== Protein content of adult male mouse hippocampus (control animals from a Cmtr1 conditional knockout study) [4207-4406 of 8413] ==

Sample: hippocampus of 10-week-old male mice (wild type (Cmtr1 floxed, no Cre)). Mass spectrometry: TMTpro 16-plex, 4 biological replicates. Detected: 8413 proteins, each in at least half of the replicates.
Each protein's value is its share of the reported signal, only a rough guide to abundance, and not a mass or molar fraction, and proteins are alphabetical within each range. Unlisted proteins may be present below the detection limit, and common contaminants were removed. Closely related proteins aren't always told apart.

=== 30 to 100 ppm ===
- 5730455P16Rik
- Abcc4
- Abcg1
- Acot8
- Acvr1b
- Adissp
- Agfg1
- Aktip
- Amt
- Ankrd13d
- Aprt
- Arfgap3
- Arhgap17
- Armcx2
- Arxes2
- Aspscr1
- Aup1
- B3gat3
- Bcas2
- Bcl11b
- Brd4
- Bsdc1
- C1qc
- C2cd4c
- Cab39l
- Cdh4
- Cdk5r1
- Cdkn2aip
- Chgb
- Chn2
- Clcn2
- Clip3
- Cnot4
- Cnot9
- Cntnap5a
- Commd3
- Commd4
- Copz1
- Coq3
- Coq6
- Cpne8
- Cr1l
- Cstb
- Ctss
- Cux1
- Dbr1
- Dchs1
- Ddx50
- Doc2b
- Dynlrb1
- Eif2ak2
- Eif4e2
- Fabp7
- Fam185a
- Fam50a
- Fcho2
- Fibcd1
- Fndc3a
- G3bp1
- Gan
- Gar1
- Gcc1
- Gdpgp1
- Gemin4
- Gnal
- Gtf2f2
- H3c1
- Hapln3
- Helb
- Hpcal1
- Ica1l
- Igsf9b
- Ilvbl
- Ints7
- Iscu
- Isoc1
- Itfg2
- Iws1
- Kcnn2
- Kcnt1
- Limd2
- Limk1
- Lrfn1
- Lrfn4
- Lrrc4
- Lsm7
- Lypla1
- Lzts1
- Mdp1
- Mgst3
- Mien1
- Mix23
- Mlycd
- Mon1b
- Mpdu1
- Mrps25
- Mrrf
- Mtcl2
- Mto1
- Naa10
- Naga
- Napepld
- Nfat5
- Nmnat1
- Nop2
- Nt5c3b
- Nucks1
- Olfm3
- Osbpl11
- Otub2
- Pank2
- Patj
- Paxbp1
- Pcbp3
- Pcnx3
- Pcyt1a
- Pde8b
- Pex14
- Pfdn1
- Phf5a
- Phip
- Phkg1
- Poldip3
- Pomgnt2
- Ppig
- Ppih
- Ppil2
- Psmg1
- Ptgfrn
- Ptpn2
- Ptprn
- Rbck1
- Rbm3
- Rgs6
- Rit2
- Rmc1
- Rnf141
- Rp2
- Rpl37a
- Rps26
- Rsrc2
- S100a1
- Sdf4
- Sec23b
- Sec61a1
- Serinc1
- Sh3bp1
- Sigmar1
- Slc1a6
- Slc25a10
- Slc25a42
- Slc25a44
- Smndc1
- Smpd2
- Snrpd1
- Snu13
- Snx14
- Snx19
- Spata2
- Synm
- Syt6
- Tbca
- Tdrd3
- Tgs1
- Tmed8
- Tmem181a
- Tmem245
- Tmem35a
- Tmem38a
- Tmf1
- Tpd52l1
- Trim33
- Tubal3
- Txnl4a
- Ube2j1
- Uhrf1bp1
- Unc119
- Uqcrh
- Urod
- Vasp
- Vkorc1l1
- Wdr12
- Wdr77
- Xdh
- Ydjc
- Yjefn3
- Ythdf3
- Zfp532

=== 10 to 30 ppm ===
- Amot
- Atg4c
- Dcun1d1
- Dennd6b
- Dlg5
- Iah1
- Metap1
- Nrbf2
- Ptp4a1
- Scrib
- Slc25a35
- Tmppe